**ASP1 Aspartate aminotransferase, mitochondrial in Arabidopsis thaliana**

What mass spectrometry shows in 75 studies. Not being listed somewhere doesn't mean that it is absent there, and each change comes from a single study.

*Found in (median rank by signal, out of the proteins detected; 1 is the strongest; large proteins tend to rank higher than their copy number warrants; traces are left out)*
leaf epidermis (Arabidopsis thaliana with Fusarium graminearum) | rank 200 of 3600 (1 study)
leaf epidermis | rank 210 of 3700 (1 study)
cell suspension culture | rank 360 of 4800 (1 study)
seedling | rank 370 of 3900 (20 studies, middle half 190 to 480)
root | rank 460 of 4800 (7 studies, 370 to 660)
whole plant | rank 460 of 4600 (5 studies, 190 to 760)
rosette | rank 500 of 3100 (4 studies, 380 to 1000)
shoot | rank 600 of 4400 (5 studies, 400 to 790)
leaf | rank 450 of 2100 (17 studies, middle half 350 to 560)
seed | rank 410 of 1400 (3 studies, 360 to 940)
cultured cells | rank 750 of 3500 (3 studies, 240 to 1200)
seedling (Arabidopsis thaliana with Actinacidiphila cocklensis) | rank 650 of 2400 (1 study)
seedling (Arabidopsis thaliana with Actinacidiphila bryophytorum) | rank 700 of 2400 (1 study)
dry seed | rank 790 of 2800 (1 study)
mature pollen | rank 1600 of 3700 (1 study)

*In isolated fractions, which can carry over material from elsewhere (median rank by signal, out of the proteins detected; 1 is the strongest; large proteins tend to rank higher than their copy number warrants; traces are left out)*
hypocotyl, cytosol | rank 48 of 2900 (1 study)
pollen, mitochondria | rank 37 of 880 (1 study)
cotyledon, soluble fraction | rank 75 of 1800 (1 study)
cultured cells, clathrin-coated vesicles | rank 180 of 3400 (1 study)
cell suspension culture, soluble fraction | rank 360 of 6000 (1 study)
leaf, thylakoid membranes | rank 170 of 1100 (1 study)
hypocotyl, membranes | rank 190 of 910 (1 study)
seed, monosomes | rank 950 of 6300 (1 study)
chloroplasts | rank 730 of 3700 (1 study)
seed, polysomes | rank 1500 of 5300 (1 study)

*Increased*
G. diazotrophicus PAL5 volatiles (21 days) vs no volatiles [roots of Arabidopsis thaliana seedlings]: 2.8x (n=3)
26 h vs 6 h after imbibition [seeds of Arabidopsis thaliana Col-0]: 3.5x (n=3)
48 h vs 26 h after imbibition [seeds of Arabidopsis thaliana Col-0]: 2.3x (n=3)
imbibed (48 h) vs after-ripened seeds, monosomal fraction [seeds of Arabidopsis thaliana accession Col-0]: 2.8x (n=3)
imbibed (48 h) vs freshly harvested seeds, polysomal fraction [seeds of Arabidopsis thaliana accession Col-0]: 4.9x (n=3)
150 mM NaCl for 2 days vs untreated, in Col-0 [seedlings of Arabidopsis thaliana Col-0]: 1.5x (n=3)
proUBQ10::sfGFP-MfnG (OMY-producing) vs wild type [shoots of 14-day-old Arabidopsis thaliana seedlings grown on MS Gelzan plates]: 1.5x (n=3)
carbon starvation vs control with carbon, in atg7 knockout [Arabidopsis thaliana plants]: 1.6x (n=4)
carbon starvation vs control with carbon, in atg8 nine-gene mutant [Arabidopsis thaliana plants]: 1.6x (n=4)

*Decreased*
72 h vs 48 h after imbibition [seeds of Arabidopsis thaliana Col-0]: 2.4x (n=3)
Cvi-0 vs Col-0, imbibed seeds, polysomal fraction [seeds of Arabidopsis thaliana accession Cvi-0 vs seeds of Arabidopsis thaliana accession Col-0]: 2.1x (n=3)

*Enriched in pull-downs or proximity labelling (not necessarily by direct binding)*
YFP-PAD4 pull-down vs YFP alone [GFP-trap pull-downs from rosette leaves of Arabidopsis thaliana 6 h after Pf0-1 avrRps4 infiltration]: quantified only in PAD4 WT (n=4)
SAG101-YFP pull-down vs YFP alone [GFP-trap pull-downs from rosette leaves of Arabidopsis thaliana 6 h after Pf0-1 avrRps4 infiltration]: quantified only in SAG101 WT (n=4)
YFP-RH3 pull-down vs untransformed control, Pst DC3000 (HopZ1a) inoculated [anti-GFP pull-downs from leaves of adult Arabidopsis thaliana plants inoculated with Pseudomonas syringae pv. tomato DC3000 (HopZ1a)]: 2.9x (n=3)
mtIF3-HA pull-down vs wild-type control pull-down [anti-HA pull-downs from mitochondria purified from Arabidopsis thaliana]: 5.7x (n=2)
MTF BirA mitochondrial pull-down vs wild-type control pull-down [streptavidin pull-downs of mitochondria from Arabidopsis thaliana root cell cultures]: 3.4x (n=3)
mRACE pull-down of MTF-labelled mitochondria vs wild-type negative control, root cultures [mRACE affinity purifications from Arabidopsis thaliana root cultures]: 3.7x (n=3)
mRACE pull-down of MTF-labelled mitochondria vs wild-type negative control, seedlings [mRACE affinity purifications from seedlings of Arabidopsis thaliana]: 2.7x (n=4)
Turbo-FMT pull-down vs Turbo-YFP pull-down [streptavidin pull-downs of biotinylated proteins from Arabidopsis thaliana seedlings]: 19x (n=2)